Homo sapiens ATP2A1 Sarcoplasmic/endoplasmic reticulum calcium ATPase 1

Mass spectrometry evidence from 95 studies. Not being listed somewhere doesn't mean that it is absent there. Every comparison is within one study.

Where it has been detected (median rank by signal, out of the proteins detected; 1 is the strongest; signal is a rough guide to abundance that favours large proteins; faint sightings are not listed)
  muscle-tendon tissue: rank 26 of 3000 (1 study)
  skeletal muscle: rank 36 of 2100 (17 studies, middle half 29 to 43)
  type 2 skeletal muscle fibers: rank 37 of 1900 (1 study)
  skeletal muscle fibers: rank 53 of 2200 (7 studies, 19 to 240)
  type 1 skeletal muscle fibers: rank 72 of 1900 (1 study)
  soleus muscle: rank 120 of 4700 (2 studies, 110 to 120)
  heart: rank 260 of 3200 (2 studies, 250 to 280)
  stool: rank 110 of 370 (1 study)
  tonsil: rank 280 of 2200 (1 study)
  testis: rank 310 of 2000 (1 study)
  brain: rank 540 of 4300 (2 studies, 310 to 760)
  aortic smooth muscle cells: rank 600 of 5300 (1 study)
  anus: rank 450 of 2600 (1 study)
  occipital cortex: rank 600 of 3800 (1 study)
  feces (microbial community with Homo sapiens): rank 280 of 820 (3 studies, 67 to 1300)
  temporal lobe: rank 660 of 3800 (1 study)
  melanoma: rank 830 of 4800 (1 study)
  skeletal muscle interstitial fluid: rank 250 of 380 (1 study)
  articular cartilage: rank 810 of 3800 (2 studies, 140 to 1500)
  NP/inner annulus fibrosus: rank 440 of 990 (1 study)
  SEM cells: rank 1300 of 8100 (1 study)
  Huh7 xenograft tumor (Homo sapiens with Mus musculus): rank 990 of 4400 (1 study)
  MCF7-TR cells: rank 840 of 3100 (1 study)
  thyroid gland: rank 960 of 4000 (1 study)
  nucleus pulposus: rank 460 of 830 (1 study)
  trigeminal ganglion: rank 830 of 2300 (1 study)
  inner annulus fibrosus: rank 560 of 970 (1 study)
  oral squamous cell carcinoma tissue: rank 790 of 1700 (1 study)
  iPSC-derived neural stem cells (Homo sapiens with Zika virus): rank 740 of 1500 (1 study)
  mature monocyte-derived dendritic cells: rank 1200 of 3800 (1 study)
  iPSC-derived neural stem cells: rank 780 of 1500 (1 study)
  outer annulus fibrosus: rank 790 of 1500 (1 study)
  monocyte-derived mature dendritic cells (Homo sapiens with Human alphaherpesvirus 1): rank 1300 of 3900 (1 study)
  iPSC-derived neural stem cells (Homo sapiens with Dengue virus): rank 810 of 1500 (1 study)
  mature monocyte-derived dendritic cells (Homo sapiens with human herpesvirus 2): rank 1300 of 3800 (1 study)
  monocyte-derived mature dendritic cells: rank 1300 of 3900 (1 study)
  monocyte-derived mature dendritic cells (Homo sapiens with Human alphaherpesvirus 2): rank 1300 of 3900 (1 study)
  mature monocyte-derived dendritic cells (Homo sapiens with human herpesvirus 1): rank 1300 of 3800 (1 study)
  RH36 cells: rank 1400 of 4300 (1 study)
  Ewing sarcoma xenograft tumors (Homo sapiens with Mus musculus): rank 1900 of 5600 (1 study)
  HK-2 cells: rank 1900 of 4600 (2 studies, 1200 to 2500)
  midbrain organoids: rank 2200 of 6300 (1 study)
  hCMEC/D3 cells: rank 1600 of 3200 (1 study)
  melanoma tumor: rank 1500 of 2700 (1 study)
  Caki-1 cells: rank 1400 of 2200 (1 study)
  liver: rank 2500 of 6600 (2 studies, 1300 to 3800)
  occipital artery: rank 2000 of 4200 (1 study)
  esophagus: rank 1800 of 3400 (1 study)
  RD cells: rank 3200 of 7700 (2 studies, 3000 to 3400)
  oral squamous cell carcinoma: rank 2500 of 4600 (1 study)
  leukemic stem/progenitor cells: rank 3300 of 7800 (1 study)
  Purkinje cells: rank 2200 of 3400 (1 study)
  iPSC-derived myoblasts: rank 3100 of 5700 (1 study)
  mobilized peripheral blood CD34+ cells: rank 3800 of 8300 (1 study)
  K562 cells: rank 3900 of 7700 (1 study)
  temporal artery: rank 2900 of 4200 (1 study)
  thoracic aorta: rank 3800 of 6800 (1 study)
  heart left ventricle: rank 3400 of 5300 (2 studies, 1500 to 5400)
  skull: rank 3500 of 5100 (1 study)
  metastatic pancreatic ductal adenocarcinoma tumor: rank 4100 of 7000 (1 study)
  head and neck squamous cell carcinoma tumor: rank 4800 of 9200 (1 study)
  hepatocytes: rank 3600 of 5100 (1 study)

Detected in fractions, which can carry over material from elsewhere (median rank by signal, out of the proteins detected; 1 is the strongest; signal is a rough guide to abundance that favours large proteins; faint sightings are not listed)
  skeletal muscle, mitochondria-enriched fraction: rank 16 of 1100 (1 study)
  T47D cells, mitochondria: rank 250 of 2100 (1 study)
  middle frontal gyrus, membranes: rank 240 of 1700 (1 study)
  MCF-12F cells, mitochondria: rank 300 of 2100 (1 study)
  neuroblastoma xenograft, plasma membrane: rank 630 of 4400 (1 study)
  Ewing sarcoma xenograft tumors, plasma membrane (Homo sapiens with Mus musculus): rank 490 of 1800 (1 study)
  HEK293T cells, lysosomes: rank 590 of 2600 (1 study)
  MDA-MB-231 cells, mitochondria: rank 580 of 2100 (1 study)
  rhabdomyosarcoma cells, membranes: rank 930 of 4500 (1 study)
  A549 cells, late endosomes (Homo sapiens with Influenza A virus): rank 1300 of 7200 (1 study)

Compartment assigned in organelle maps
  endoplasmic reticulum: SGBS adipocytes

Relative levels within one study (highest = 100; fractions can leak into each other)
  soft tissue cancer cell lines 100, haematopoietic and lymphoid cancer cell lines 78, prostate cancer cell lines 19, large intestine cancer cell lines 16, down to pleura cancer cell lines 7
  MCF7 cells 100, Jurkat cells 6

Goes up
  day 1 vs day 0 of neuronal differentiation, in H9 human embryonic stem cells differentiating into induced neurons by NGN2 induction: 2.8x (n=2)
  day 2 vs day 0 of neuronal differentiation, in H9 human embryonic stem cells differentiating into induced neurons by NGN2 induction: 7.4x (n=2)
  day 4 vs day 0 of neuronal differentiation, in H9 human embryonic stem cells differentiating into induced neurons by NGN2 induction: 3.7x (n=2)
  day 6 vs day 0 of neuronal differentiation, in H9 human embryonic stem cells differentiating into induced neurons by NGN2 induction: 3x (n=2); this study has 6 more such comparisons
  penta ER-phagy receptor knockout vs wild type, in human H9 embryonic stem cell-derived induced neurons at day 20 of differentiation: 1.3x (n=4)
  day 7 of neuronal induction vs undifferentiated iPSCs, in human iPSC-derived cells carrying doxycycline-inducible NGN2, cultured feeder-free: quantified only in Day 7 neurons (n=3)
  day 5 vs day 0 of doxycycline-induced NGN3 differentiation, in human NGN3-inducible iPSC-derived neurons (NGN3m line) differentiated in culture: quantified only in Day 5 (n=3)
  day 5 vs day 3 of doxycycline-induced NGN3 differentiation, in human NGN3-inducible iPSC-derived neurons (NGN3m line) differentiated in culture: quantified only in Day 5 (n=3)
  polyomavirus BK nephropathy vs stable graft function control, in formalin-fixed paraffin-embedded kidney transplant biopsies from patients: quantified only in BK nephropathy (n=5, technical repeats)
  differentiation day 2 (48 h) vs proliferating myoblasts (day -1), in immortalized human KM155C25 skeletal muscle satellite cells: 2.2x (n=3)
  differentiation day 3 (72 h) vs proliferating myoblasts (day -1), in immortalized human KM155C25 skeletal muscle satellite cells: 4.4x (n=3)
  differentiation day 4 (96 h) vs proliferating myoblasts (day -1), in immortalized human KM155C25 skeletal muscle satellite cells: 4.9x (n=3)
  day 15 of differentiation vs day 0, wild type, in human LUHMES cells differentiated towards neurons in culture: 7.6x (n=3)
  PMA (96 h) vs untreated, in human MO3.13 oligodendroglial cell line: 8.3x (n=3)
  PMA vs untreated, in human MO3.13 oligodendroglial cell line: quantified only in PMA (n=3)
  IGF1 supplementation vs none, day 3 of differentiation, in primary human myotubes differentiated in culture from skeletal muscle myoblasts in serum-free medium: 1.7x (n=4)
  IGF1 supplementation vs none, day 5 of differentiation, in primary human myotubes differentiated in culture from skeletal muscle myoblasts in serum-free medium: 1.6x (n=4)
  IGF1 supplementation vs none, day 7 of differentiation, in primary human myotubes differentiated in culture from skeletal muscle myoblasts in serum-free medium: 1.5x (n=4)
  IGF1 supplementation vs none, day 8 of differentiation, in primary human myotubes differentiated in culture from skeletal muscle myoblasts in serum-free medium: 1.8x (n=4); this study has 3 more such comparisons
  STAU1 knockdown vs control, in human RD embryonal rhabdomyosarcoma cells: 1.9x (n=3)
  Sertoli cell only syndrome vs obstructive azoospermia with normal spermatogenesis, in formalin-fixed paraffin-embedded testis biopsies from men with azoospermia: 1.7x (n=9)

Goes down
  embryoid body differentiation vs undifferentiated stem cells, in embryoid bodies differentiated from human HS980 embryonic stem cells vs human HS980 embryonic stem cells: 1.9x (n=3)
  long-term endurance training vs untrained, in men, in vastus lateralis skeletal muscle of adult men: 1.5x (n=9)

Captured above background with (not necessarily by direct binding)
  anti-TBC1D4 pull-down (basal) vs control IgG, in anti-TBC1D4 immunoprecipitates from human skeletal muscle: 4.2x (n=4)
  anti-TBC1D4 pull-down (insulin-stimulated) vs control IgG, in anti-TBC1D4 immunoprecipitates from human skeletal muscle: 4.6x (n=4)

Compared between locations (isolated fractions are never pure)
  blood vessels vs alveoli, in laser-microdissected formalin-fixed paraffin-embedded lung sections from people with idiopathic pulmonary fibrosis: 2.8x higher (n=3)
  MCF-7 vs HEK293 cells, in Homo sapiens: 1.7x higher (n=3)
  type II vs type I fibers, before training, in Homo sapiens skeletal muscle: 8.8x higher (n=12)
  type II vs type I fibers, before training, in Homo sapiens skeletal muscle: 7.5x higher (n=12)
  fast-twitch vs slow-twitch fibers, before training, in Homo sapiens skeletal muscle fibers: 17x higher (n=5)
  type 2 vs type 1 fibres, before training, in Homo sapiens: 2.9x higher (n=4)